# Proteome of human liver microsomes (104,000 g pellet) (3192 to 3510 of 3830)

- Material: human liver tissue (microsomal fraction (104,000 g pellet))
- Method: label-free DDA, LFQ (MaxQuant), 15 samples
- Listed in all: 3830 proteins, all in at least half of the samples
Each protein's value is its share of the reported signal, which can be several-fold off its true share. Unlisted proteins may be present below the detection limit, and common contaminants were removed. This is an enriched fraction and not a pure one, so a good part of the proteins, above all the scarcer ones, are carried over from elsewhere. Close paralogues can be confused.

- APOC4; 6.5 ppm, found in 14 of 15, annotated in: secreted
- HGSNAT; 6.5 ppm, annotated in: lysosome
- ELOVL1; 6.5 ppm, found in 14 of 15, annotated in: endoplasmic reticulum
- APOL1; 6.5 ppm, found in 13 of 15, annotated in: secreted
- UQCC2; 6.5 ppm, found in 14 of 15, annotated in: mitochondrion
- TNPO1; 6.5 ppm, found in 14 of 15, annotated in: cytoplasm and nucleus
- GCSH; 6.5 ppm, annotated in: mitochondrion
- CFHR3; 6.5 ppm, found in 13 of 15, annotated in: secreted
- PMPCB; 6.5 ppm, found in 13 of 15, annotated in: mitochondrion
- GABARAPL1/GABARAP; 6.4 ppm, annotated in: cytoplasmic vesicle and autophagosome
- TMEM165; 6.4 ppm, annotated in: Golgi
- TBC1D24; 6.4 ppm, annotated in: cell membrane and cytoplasm
- DOCK7; 6.4 ppm, found in 14 of 15, annotated in: cell projection and axon
- PSMD9; 6.4 ppm
- MET; 6.4 ppm, found in 10 of 15, annotated in: membrane and secreted
- BORCS6; 6.4 ppm, annotated in: lysosome
- SMPD1; 6.4 ppm, annotated in: lysosome and lipid droplet
- GATD1; 6.3 ppm, found in 12 of 15, annotated in: secreted and early endosome
- CLDN1; 6.3 ppm, annotated in: cell junction and tight junction
- PKN2; 6.3 ppm, found in 14 of 15, annotated in: cytoplasm and nucleus
- PREP; 6.3 ppm, annotated in: cytoplasm
- TXN2; 6.3 ppm, annotated in: mitochondrion
- HLA-F; 6.3 ppm, annotated in: cell membrane and early endosome membrane
- MRPS2; 6.2 ppm, annotated in: mitochondrion
- TMEM38B; 6.2 ppm, found in 14 of 15, annotated in: endoplasmic reticulum
- WDR91; 6.2 ppm, found in 14 of 15, annotated in: early endosome membrane and late endosome membrane
- SWAP70; 6.2 ppm, found in 13 of 15, annotated in: cytoplasm and cell membrane
- ACOT12; 6.2 ppm, found in 13 of 15, annotated in: cytoplasm and cytosol
- VASP; 6.2 ppm, annotated in: cytoplasm and cytoskeleton
- MRPL50; 6.2 ppm, found in 14 of 15, annotated in: mitochondrion
- CCDC134; 6.2 ppm, found in 13 of 15, annotated in: endoplasmic reticulum and secreted
- RHBDD2; 6.2 ppm, found in 14 of 15, annotated in: Golgi
- RAB22A; 6.2 ppm, found in 11 of 15, annotated in: endosome membrane and cell membrane
- PEX10; 6.2 ppm, found in 13 of 15, annotated in: peroxisome
- USP15; 6.2 ppm, annotated in: cytoplasm and nucleus
- PLEK; 6.2 ppm, found in 14 of 15
- TRIM26; 6.2 ppm, found in 12 of 15, annotated in: cytoplasm and nucleus
- TRAM2; 6.1 ppm, found in 14 of 15, annotated in: membrane
- PLXND1; 6.1 ppm, found in 14 of 15, annotated in: cell membrane and cell projection
- BCL2L1; 6.1 ppm, found in 14 of 15, annotated in: mitochondrion and cytoplasmic vesicle
- RNF5; 6.1 ppm, found in 11 of 15, annotated in: cell membrane and mitochondrion
- OPTN; 6.1 ppm, annotated in: cytoplasm and perinuclear region
- YIPF6; 6.1 ppm, found in 13 of 15, annotated in: Golgi
- MGAT4B; 6.1 ppm, found in 14 of 15, annotated in: Golgi
- DIAPH2; 6.1 ppm, found in 12 of 15, annotated in: cytoplasm and cytosol
- CLDN5; 6.1 ppm, found in 14 of 15, annotated in: cell junction and tight junction
- CLIC2; 6.1 ppm, annotated in: cytoplasm and membrane
- TRMT112; 6.1 ppm, annotated in: nucleus and nucleoplasm
- NUP88; 6 ppm, annotated in: nucleus and nuclear pore complex
- MRPL9; 6 ppm, found in 14 of 15, annotated in: mitochondrion
- YME1L1; 6 ppm, annotated in: mitochondrion
- DYNLRB1; 6 ppm, annotated in: cytoplasm and cytoskeleton
- GPAT4; 6 ppm, annotated in: endoplasmic reticulum
- DNAJB9; 6 ppm, annotated in: endoplasmic reticulum
- TCF25; 6 ppm, annotated in: nucleus and cytoplasm
- DNAJC8; 6 ppm, found in 14 of 15, annotated in: nucleus
- ECSIT; 6 ppm, annotated in: cytoplasm and nucleus
- LAMTOR4; 6 ppm, found in 8 of 15, annotated in: lysosome
- CD151; 6 ppm, found in 12 of 15, annotated in: cell membrane
- RBBP9; 6 ppm, found in 13 of 15
- PSPC1; 6 ppm, found in 14 of 15, annotated in: nucleus and nucleolus
- GNG11; 6 ppm, found in 14 of 15, annotated in: cell membrane
- UNC93B1; 6 ppm, found in 12 of 15, annotated in: endoplasmic reticulum and endosome
- SEPTIN8; 6 ppm, found in 14 of 15, annotated in: cytoplasm and cytoskeleton
- ARHGAP17; 5.9 ppm, found in 10 of 15, annotated in: membrane and cytoplasm
- UQCR11; 5.9 ppm, found in 9 of 15, annotated in: mitochondrion
- UBE2V1; 5.9 ppm, found in 14 of 15, annotated in: nucleus
- NOP58; 5.9 ppm, found in 13 of 15, annotated in: nucleus and nucleolus
- ATG9A; 5.9 ppm, annotated in: preautophagosomal structure membrane and cytoplasmic vesicle
- MCUR1; 5.9 ppm, found in 13 of 15, annotated in: mitochondrion
- NEDD4; 5.9 ppm, found in 14 of 15, annotated in: cytoplasm and nucleus
- TSPAN14; 5.9 ppm, found in 14 of 15, annotated in: cell membrane
- PPP2R5A; 5.9 ppm, found in 14 of 15, annotated in: cytoplasm and nucleus
- DMTN; 5.9 ppm, found in 12 of 15, annotated in: cytoplasm and cytosol
- SNRPF; 5.8 ppm, found in 9 of 15, annotated in: cytoplasm and cytosol
- TMEM176A; 5.8 ppm, found in 12 of 15, annotated in: membrane
- IDH3A; 5.8 ppm, found in 11 of 15, annotated in: mitochondrion
- SIRT2; 5.8 ppm, found in 12 of 15, annotated in: nucleus and cytoplasm
- ABCA2; 5.8 ppm, found in 14 of 15, annotated in: endosome membrane and lysosome
- SYAP1; 5.8 ppm, annotated in: cytoplasm and perinuclear region
- MTSS1; 5.8 ppm, found in 14 of 15, annotated in: cytoplasm and cytoskeleton
- VIPAS39; 5.8 ppm, found in 10 of 15, annotated in: cytoplasm and cytoplasmic vesicle
- HINT3; 5.8 ppm, found in 12 of 15, annotated in: cytoplasm and nucleus
- MBNL1; 5.7 ppm, found in 12 of 15, annotated in: nucleus and cytoplasm
- NCF1/NCF1C/NCF1B; 5.7 ppm, annotated in: cytoplasm and cytosol
- EML2; 5.7 ppm, annotated in: cytoplasm and cytoskeleton
- ELP1; 5.7 ppm, annotated in: cytoplasm and nucleus
- NDUFC1; 5.7 ppm, found in 13 of 15, annotated in: mitochondrion
- SIGLEC9; 5.7 ppm, annotated in: membrane
- LARP1B; 5.7 ppm, found in 14 of 15
- FCN1; 5.7 ppm, found in 14 of 15, annotated in: secreted and cell membrane
- SEC22A; 5.7 ppm, found in 11 of 15, annotated in: endoplasmic reticulum
- MASP1; 5.7 ppm, found in 13 of 15, annotated in: secreted
- PNPLA8; 5.7 ppm, annotated in: endoplasmic reticulum and mitochondrion
- NIPSNAP2; 5.7 ppm, found in 11 of 15, annotated in: mitochondrion
- PHPT1; 5.6 ppm, found in 13 of 15, annotated in: cytoplasm
- PIK3R1; 5.6 ppm
- PCSK6; 5.6 ppm, annotated in: secreted and endoplasmic reticulum
- COA4; 5.6 ppm, found in 12 of 15, annotated in: mitochondrion
- SUGT1; 5.6 ppm, annotated in: cytoplasm and nucleus
- UBA5; 5.6 ppm, found in 14 of 15, annotated in: cytoplasm and nucleus
- HGH1; 5.6 ppm, found in 13 of 15
- ARHGEF2; 5.6 ppm, found in 14 of 15, annotated in: cytoplasm and cytoskeleton
- MPDZ; 5.6 ppm, annotated in: cell membrane and apical cell membrane
- EMC4; 5.6 ppm, found in 13 of 15, annotated in: endoplasmic reticulum
- MFSD3; 5.5 ppm, found in 13 of 15, annotated in: membrane
- ATP2B2; 5.5 ppm, annotated in: cell membrane and synapse
- SRRT; 5.5 ppm, found in 11 of 15, annotated in: nucleus and nucleoplasm
- SF1; 5.5 ppm, found in 14 of 15, annotated in: nucleus
- BPNT1; 5.5 ppm
- HLA-DMA; 5.5 ppm, found in 13 of 15, annotated in: late endosome membrane and lysosome
- VPS50; 5.5 ppm, annotated in: recycling endosome and membrane
- G6PD; 5.5 ppm, annotated in: cytoplasm and cytosol
- KANK2; 5.5 ppm, annotated in: cytoplasm and mitochondrion
- HCK; 5.4 ppm, annotated in: lysosome and membrane
- N4BP2L1; 5.4 ppm, found in 14 of 15
- ARFGAP2; 5.4 ppm, found in 10 of 15, annotated in: cytoplasm and Golgi
- P2RX4; 5.3 ppm, annotated in: cell membrane and lysosome
- GRPEL1; 5.3 ppm, found in 14 of 15, annotated in: mitochondrion
- VPS4A; 5.3 ppm, annotated in: late endosome membrane and midbody
- CSNK2A2; 5.3 ppm, found in 13 of 15, annotated in: nucleus and cytoplasm
- MAPK14; 5.3 ppm, annotated in: cytoplasm and nucleus
- APPL1; 5.3 ppm, found in 13 of 15, annotated in: early endosome membrane and nucleus
- BLOC1S3; 5.3 ppm, found in 13 of 15, annotated in: cytoplasm
- GOLM1; 5.3 ppm, found in 13 of 15, annotated in: Golgi
- TMEM161A; 5.3 ppm, found in 13 of 15, annotated in: membrane
- NGEF; 5.3 ppm, annotated in: cytoplasm and membrane
- HDDC3; 5.2 ppm, found in 14 of 15
- CNOT11; 5.2 ppm, annotated in: cytoplasm and nucleus
- EXOC1; 5.2 ppm, found in 10 of 15, annotated in: midbody and midbody ring
- TRAPPC9; 5.2 ppm, found in 14 of 15, annotated in: Golgi and endoplasmic reticulum
- DAGLB; 5.2 ppm, found in 14 of 15, annotated in: cell membrane
- RETN; 5.2 ppm, found in 10 of 15, annotated in: secreted
- ARHGEF1; 5.2 ppm, found in 14 of 15, annotated in: cytoplasm and membrane
- ERC1; 5.2 ppm, found in 13 of 15, annotated in: cytoplasm and cytoskeleton
- STX17; 5.2 ppm, found in 13 of 15, annotated in: endoplasmic reticulum and smooth endoplasmic reticulum membrane
- IDNK; 5.2 ppm, found in 14 of 15
- SERPINA7; 5.1 ppm, annotated in: secreted
- MLST8; 5.1 ppm, found in 12 of 15, annotated in: lysosome and cytoplasm
- YBX3; 5.1 ppm, found in 11 of 15, annotated in: cytoplasm and nucleus
- CCDC25; 5.1 ppm, found in 12 of 15, annotated in: cell membrane and endomembrane system
- RAPH1; 5.1 ppm, found in 10 of 15, annotated in: cell membrane and cell projection
- MARCHF6; 5.1 ppm, found in 10 of 15, annotated in: endoplasmic reticulum
- HLA-DPA1; 5.1 ppm, found in 9 of 15, annotated in: cell membrane and endoplasmic reticulum
- CTBP1; 5.1 ppm, found in 13 of 15, annotated in: cytoplasm and nucleus
- UFD1; 5 ppm, annotated in: nucleus and cytoplasm
- ATP2A3; 5 ppm, found in 14 of 15, annotated in: nucleus and endoplasmic reticulum
- TMEM175; 5 ppm, found in 10 of 15, annotated in: endosome membrane and lysosome
- GAPVD1; 5 ppm, annotated in: membrane and endosome
- MON1B; 5 ppm, found in 14 of 15
- GOLGA3; 5 ppm, found in 13 of 15, annotated in: cytoplasm and Golgi
- TRAPPC1; 5 ppm, found in 11 of 15, annotated in: Golgi and endoplasmic reticulum
- HERPUD1; 5 ppm, annotated in: endoplasmic reticulum
- TCEA3; 5 ppm, found in 14 of 15, annotated in: nucleus
- TMEM143; 5 ppm, found in 11 of 15, annotated in: membrane
- MRPS25; 4.9 ppm, found in 13 of 15, annotated in: mitochondrion
- SYTL4; 4.9 ppm, found in 13 of 15, annotated in: membrane and cell membrane
- MRPL14; 4.9 ppm, annotated in: mitochondrion
- KPNA3; 4.9 ppm, found in 12 of 15, annotated in: cytoplasm and nucleus
- S100A16; 4.9 ppm, annotated in: nucleus and nucleolus
- DIPK1A; 4.9 ppm, annotated in: endoplasmic reticulum
- RCC1L; 4.9 ppm, found in 12 of 15, annotated in: mitochondrion
- STK10; 4.8 ppm, found in 14 of 15, annotated in: cell membrane
- COPS6; 4.8 ppm, annotated in: nucleus and cytoplasm
- PTPMT1; 4.8 ppm, found in 13 of 15, annotated in: mitochondrion
- DEPTOR; 4.8 ppm, found in 14 of 15, annotated in: lysosome
- MYCBP; 4.8 ppm, found in 14 of 15, annotated in: cytoplasm and nucleus
- SIGIRR; 4.8 ppm, found in 11 of 15, annotated in: membrane
- ICAM3; 4.8 ppm, annotated in: membrane
- MTAP; 4.8 ppm, found in 10 of 15, annotated in: cytoplasm and nucleus
- GPR180; 4.8 ppm, annotated in: membrane
- KIF1C; 4.8 ppm, found in 10 of 15, annotated in: cytoplasm and cytoskeleton
- HSPA12B; 4.8 ppm
- TEX2; 4.7 ppm, found in 13 of 15, annotated in: endoplasmic reticulum and nucleus
- IPO7; 4.7 ppm, found in 13 of 15, annotated in: cytoplasm and nucleus
- TUT7; 4.7 ppm, annotated in: cytoplasm
- LSM2; 4.7 ppm, annotated in: nucleus
- SLC2A8; 4.7 ppm, found in 10 of 15, annotated in: cell membrane and cytoplasmic vesicle membrane
- SZT2; 4.7 ppm, found in 13 of 15, annotated in: lysosome and peroxisome
- GET4; 4.7 ppm, found in 14 of 15, annotated in: cytoplasm and cytosol
- RPP25L; 4.7 ppm, found in 13 of 15, annotated in: nucleus
- PI4K2B; 4.7 ppm, found in 13 of 15, annotated in: cytoplasm and cytosol
- PGLYRP1; 4.7 ppm, found in 11 of 15, annotated in: secreted and cytoplasmic granule
- FNDC3B; 4.7 ppm, found in 13 of 15, annotated in: membrane
- IFIT3; 4.7 ppm, found in 13 of 15, annotated in: cytoplasm and mitochondrion
- PIGK; 4.7 ppm, annotated in: endoplasmic reticulum
- SLC6A1; 4.7 ppm, found in 10 of 15, annotated in: cell membrane and presynapse
- UBXN8; 4.6 ppm, found in 11 of 15, annotated in: endoplasmic reticulum
- ACY3; 4.6 ppm, found in 14 of 15, annotated in: apical cell membrane and cytoplasm
- TRABD; 4.6 ppm, found in 13 of 15
- PPFIBP1; 4.6 ppm, found in 14 of 15, annotated in: cytoplasm and cell cortex
- ACSL6; 4.6 ppm, annotated in: mitochondrion and peroxisome
- ALDH3B1; 4.6 ppm, annotated in: cell membrane
- BLOC1S1; 4.6 ppm, found in 13 of 15, annotated in: mitochondrion and cytoplasm
- TUBA1A/TUBA3E; 4.6 ppm, found in 11 of 15, annotated in: cytoplasm and cytoskeleton
- GPD2; 4.6 ppm, annotated in: mitochondrion
- PFDN6; 4.6 ppm
- ERH; 4.6 ppm, found in 9 of 15, annotated in: nucleus
- WDR7; 4.6 ppm, found in 14 of 15
- CTNNBL1; 4.6 ppm, annotated in: nucleus and cytoplasm
- PRKRA; 4.5 ppm, found in 10 of 15, annotated in: cytoplasm and perinuclear region
- TUBB6; 4.5 ppm, found in 12 of 15, annotated in: cytoplasm and cytoskeleton
- TRA2B; 4.5 ppm, found in 13 of 15, annotated in: nucleus
- NSUN2; 4.5 ppm, annotated in: nucleus and nucleolus
- PDZD8; 4.5 ppm, found in 11 of 15, annotated in: endoplasmic reticulum
- HCLS1; 4.5 ppm, found in 14 of 15, annotated in: membrane and cytoplasm
- NUDT6; 4.5 ppm, found in 13 of 15, annotated in: cytoplasm and nucleus
- IFI30; 4.5 ppm, found in 13 of 15, annotated in: secreted and lysosome
- TBK1; 4.4 ppm, found in 14 of 15, annotated in: cytoplasm
- MAP2K3; 4.4 ppm
- PADI4; 4.4 ppm, found in 11 of 15, annotated in: cytoplasm and nucleus
- SULT1E1; 4.4 ppm, found in 12 of 15, annotated in: cytoplasm and cytosol
- EOGT; 4.4 ppm, found in 13 of 15, annotated in: endoplasmic reticulum
- MRC2; 4.4 ppm, found in 14 of 15, annotated in: membrane
- TOM1L1; 4.4 ppm, found in 11 of 15, annotated in: Golgi and endosome membrane
- PPP1CC; 4.4 ppm, found in 12 of 15, annotated in: cytoplasm and nucleus
- COPS5; 4.4 ppm, annotated in: cytoplasm and cytosol
- PLS1; 4.3 ppm, found in 13 of 15, annotated in: cytoplasm and cell projection
- FKBP7; 4.3 ppm, found in 10 of 15, annotated in: endoplasmic reticulum
- CNPY4; 4.3 ppm, found in 12 of 15, annotated in: secreted
- SPPL2A; 4.3 ppm, found in 11 of 15, annotated in: late endosome membrane and lysosome
- FAM20B; 4.3 ppm, found in 11 of 15, annotated in: Golgi
- MRPL47; 4.3 ppm, found in 9 of 15, annotated in: mitochondrion
- FAM120B; 4.3 ppm, annotated in: nucleus
- GCK; 4.3 ppm, annotated in: cytoplasm and nucleus
- STUB1; 4.3 ppm, found in 11 of 15, annotated in: cytoplasm and nucleus
- CD53; 4.3 ppm, found in 10 of 15, annotated in: cell membrane and cell junction
- NAP1L1; 4.3 ppm, found in 11 of 15
- GIGYF2; 4.2 ppm, found in 13 of 15
- TMUB2; 4.2 ppm, found in 10 of 15, annotated in: membrane
- DYNLT1; 4.2 ppm, found in 13 of 15, annotated in: Golgi and cytoplasm
- DTNB; 4.2 ppm, found in 9 of 15, annotated in: cytoplasm and postsynaptic density
- SLC46A1; 4.2 ppm, found in 11 of 15, annotated in: cell membrane and apical cell membrane
- PITRM1; 4.2 ppm, found in 14 of 15, annotated in: mitochondrion
- MRPL55; 4.2 ppm, annotated in: mitochondrion
- UROD; 4.2 ppm, found in 12 of 15, annotated in: cytoplasm and cytosol
- HOOK3; 4.2 ppm, found in 14 of 15, annotated in: cytoplasm and cytoskeleton
- CEACAM8; 4.2 ppm, found in 13 of 15, annotated in: cell membrane and cell surface
- TRAPPC4; 4.2 ppm, found in 13 of 15, annotated in: postsynaptic cell membrane and Golgi
- POMGNT2; 4.2 ppm, annotated in: endoplasmic reticulum
- STRN3; 4.2 ppm, found in 14 of 15, annotated in: cytoplasm and membrane
- FADS1; 4.2 ppm, found in 12 of 15, annotated in: endoplasmic reticulum and mitochondrion
- GMFB; 4.2 ppm, found in 14 of 15
- KCMF1; 4.2 ppm, found in 14 of 15, annotated in: cytoplasm and late endosome
- NECAP1; 4.2 ppm, found in 14 of 15, annotated in: cytoplasmic vesicle and clathrin-coated vesicle membrane
- GPSM3; 4.2 ppm, found in 13 of 15, annotated in: cytoplasm
- CRK; 4.2 ppm, found in 14 of 15, annotated in: cytoplasm and cell membrane
- PUM2; 4.2 ppm, found in 10 of 15, annotated in: cytoplasm and cytoplasmic granule
- CRYAB; 4.2 ppm, found in 13 of 15, annotated in: cytoplasm and nucleus
- NAA25; 4.1 ppm, found in 14 of 15, annotated in: cytoplasm
- SLC23A1; 4.1 ppm, found in 12 of 15, annotated in: cell membrane
- CHN2; 4.1 ppm, found in 14 of 15, annotated in: membrane
- CD4; 4.1 ppm, annotated in: cell membrane
- GPC1; 4.1 ppm, found in 13 of 15, annotated in: cell membrane and endosome
- LSM12; 4.1 ppm, found in 11 of 15, annotated in: cytoplasm
- ATP6V0A2; 4.1 ppm, found in 11 of 15, annotated in: cell membrane and endosome membrane
- TRAPPC10; 4.1 ppm, found in 10 of 15, annotated in: Golgi
- AIF1; 4.1 ppm, found in 14 of 15, annotated in: cytoplasm and cytoskeleton
- PDE3B; 4.1 ppm, found in 14 of 15, annotated in: membrane
- SHOC2; 4.1 ppm, annotated in: cytoplasm and nucleus
- DICER1; 4.1 ppm, found in 12 of 15, annotated in: cytoplasm and perinuclear region
- ICAM2; 4.1 ppm, found in 11 of 15, annotated in: membrane and cell projection
- MRPS9; 4.1 ppm, found in 12 of 15, annotated in: mitochondrion
- ABCA1; 4.1 ppm, found in 12 of 15, annotated in: cell membrane and endosome
- SPAG9; 4.1 ppm, annotated in: cytoplasm and perinuclear region
- EPB41L3; 4 ppm, found in 10 of 15, annotated in: cytoplasm and cytoskeleton
- TBC1D9B; 4 ppm, found in 14 of 15, annotated in: membrane
- PYCR3; 4 ppm, found in 10 of 15, annotated in: cytoplasm
- EPHB4; 4 ppm, found in 14 of 15, annotated in: cell membrane
- MX1; 4 ppm, found in 11 of 15, annotated in: cytoplasm and endoplasmic reticulum
- MMS19; 4 ppm, annotated in: nucleus and cytoplasm
- RIGI; 4 ppm, found in 13 of 15, annotated in: cytoplasm and cell projection
- AFDN; 4 ppm, annotated in: cell junction and adherens junction
- DNAJB4; 4 ppm, found in 14 of 15, annotated in: cytoplasm and cell membrane
- DAB2; 4 ppm, found in 13 of 15, annotated in: cytoplasm and cytoplasmic vesicle
- HYPK; 3.9 ppm, found in 10 of 15, annotated in: nucleus and cytoplasm
- ROCK1; 3.9 ppm, annotated in: cytoplasm and cytoskeleton
- COMMD6; 3.9 ppm, found in 11 of 15, annotated in: nucleus and cytoplasm
- DDX21; 3.9 ppm, annotated in: nucleus and nucleolus
- NHLRC1; 3.8 ppm, found in 11 of 15, annotated in: endoplasmic reticulum and nucleus
- LTN1; 3.8 ppm, found in 14 of 15, annotated in: cytoplasm and cytosol
- SEPHS1; 3.8 ppm, annotated in: cell membrane and nucleus
- MMP8; 3.8 ppm, found in 9 of 15, annotated in: cytoplasmic granule and secreted
- TUBB8/TUBB8B; 3.8 ppm, found in 9 of 15, annotated in: cytoplasm and cytoskeleton
- DAP3; 3.8 ppm, found in 11 of 15, annotated in: mitochondrion
- MTPN; 3.8 ppm, found in 12 of 15, annotated in: cytoplasm and nucleus
- SERPINA6; 3.8 ppm, found in 10 of 15, annotated in: secreted
- TTC39B; 3.8 ppm
- AQP1; 3.8 ppm, found in 8 of 15, annotated in: cell membrane
- AGO3; 3.8 ppm, found in 8 of 15, annotated in: cytoplasm and p-body
- MRPL10; 3.8 ppm, found in 12 of 15, annotated in: mitochondrion
- MRPL53; 3.8 ppm, found in 12 of 15, annotated in: mitochondrion
- DMAC2L; 3.8 ppm, found in 9 of 15, annotated in: mitochondrion
- SCUBE1; 3.8 ppm, found in 12 of 15, annotated in: secreted and cell membrane
- GP9; 3.7 ppm, found in 12 of 15, annotated in: membrane
- DOCK8; 3.7 ppm, found in 13 of 15, annotated in: cytoplasm and cell membrane
- TSPAN15; 3.7 ppm, found in 12 of 15, annotated in: cell membrane and late endosome membrane
- RAB20; 3.7 ppm, found in 11 of 15, annotated in: Golgi and cytoplasmic vesicle
- VPS11; 3.7 ppm, annotated in: endosome and late endosome membrane
- NFIA; 3.7 ppm, found in 11 of 15, annotated in: nucleus
- MYCT1; 3.7 ppm, found in 12 of 15, annotated in: nucleus
- OLFM4; 3.7 ppm, found in 10 of 15, annotated in: secreted and extracellular space
- XRN1; 3.7 ppm, found in 10 of 15, annotated in: cytoplasm
- NAA30; 3.6 ppm, found in 13 of 15, annotated in: cytoplasm and nucleus
- TFB1M; 3.6 ppm, annotated in: mitochondrion
- RO60; 3.6 ppm, annotated in: cytoplasm
- GIMAP8; 3.6 ppm, found in 11 of 15, annotated in: endoplasmic reticulum and Golgi
- PISD; 3.6 ppm, found in 12 of 15, annotated in: mitochondrion and cytoplasm
- KIF13B; 3.6 ppm, found in 13 of 15, annotated in: cytoplasm and cytoskeleton
- DKC1; 3.6 ppm, found in 13 of 15, annotated in: nucleus and nucleolus
- WDR45B; 3.6 ppm, found in 9 of 15, annotated in: preautophagosomal structure and lysosome
- MOB1A/MOB1B; 3.6 ppm
- HDHD2; 3.6 ppm
- GIPC2; 3.6 ppm, annotated in: cytoplasm
- SULT1A2; 3.6 ppm, found in 10 of 15, annotated in: cytoplasm
- ENPP4; 3.6 ppm, annotated in: cell membrane
- BAIAP2; 3.6 ppm, found in 12 of 15, annotated in: cytoplasm and membrane
- SLC9A6; 3.6 ppm, found in 11 of 15, annotated in: endosome membrane and recycling endosome membrane
- PPP3CB; 3.6 ppm, found in 9 of 15, annotated in: cytoplasm